## Glycine max Uncharacterized protein (LOC100782355) [I1J937]

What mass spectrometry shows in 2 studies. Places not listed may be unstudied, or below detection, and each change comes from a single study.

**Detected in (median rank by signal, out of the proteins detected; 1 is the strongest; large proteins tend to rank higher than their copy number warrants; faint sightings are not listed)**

- root | rank 190 of 5500 (1 study)
- radicle | rank 440 of 3100 (1 study)

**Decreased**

- 50 mM CaCl2 vs water — radicles of germinating soybean seeds — 1.6-fold (n=3)